NAD-dependent epimerase/dehydratase domain-containing protein (GLYMA_12G084100), Glycine max

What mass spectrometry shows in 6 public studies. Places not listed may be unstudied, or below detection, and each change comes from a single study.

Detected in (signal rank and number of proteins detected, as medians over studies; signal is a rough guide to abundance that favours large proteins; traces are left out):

- leaf [rank 460 of 1900 (3 studies, 190 to 700)]
- root [rank 1100 of 5500 (1 study)]
- radicle [rank 1600 of 3100 (1 study)]
- alternative protein food [rank 2300 of 4300 (1 study)]

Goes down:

- first trifoliate leaves of soybean (Williams 82) seedlings grown hydroponically; low phosphate vs high phosphate: 1.9× (n=3)